# Ablim (5570462) in Aedes aegypti

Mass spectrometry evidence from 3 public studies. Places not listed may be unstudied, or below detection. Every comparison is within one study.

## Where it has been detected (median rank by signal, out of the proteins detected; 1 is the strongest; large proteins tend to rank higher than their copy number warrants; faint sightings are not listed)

- Aag-2 cells; #440 of 1400 (1 study)
- Aag-2 cells (Aedes aegypti with Chikungunya virus); #420 of 1300 (1 study)
- larva; #530 of 860 (1 study)
- testis (Aedes aegypti with Wolbachia pipientis); #1000 of 2400 (1 study)

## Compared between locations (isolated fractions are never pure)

- early embryo vs testis — Aedes aegypti — quantified only in testis (n=3)